## rplR (Large ribosomal subunit protein uL18), Yersinia pestis [Q8ZJ96]

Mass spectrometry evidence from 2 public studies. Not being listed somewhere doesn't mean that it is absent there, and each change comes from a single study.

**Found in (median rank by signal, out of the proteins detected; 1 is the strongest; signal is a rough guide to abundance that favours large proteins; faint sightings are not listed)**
* cultured cells: no. 160 of 1600 (1 study)
* flea proventriculus (Yersinia pestis with Xenopsylla cheopis): no. 150 of 1300 (1 study)

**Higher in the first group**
* Yersinia pestis KIM10+ grown in LB broth at 37 °C to mid-exponential phase; hdfR deletion vs wild type, grown at 37 °C: 1.5x (n=5)